Proteasome subunit beta (CTHT_0000100) in Chaetomium thermophilum [G0RXR3]

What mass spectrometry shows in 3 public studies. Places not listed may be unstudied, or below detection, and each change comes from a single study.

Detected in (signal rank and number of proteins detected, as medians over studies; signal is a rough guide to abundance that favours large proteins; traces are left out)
- cultured cells | rank 760 of 5000 (1 study)
- mycelium | rank 1400 of 3700 (1 study)

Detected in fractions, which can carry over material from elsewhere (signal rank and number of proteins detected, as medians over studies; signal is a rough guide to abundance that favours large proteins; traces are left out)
- cultured cells, high-molecular-weight SEC fractions | rank 140 of 3000 (1 study)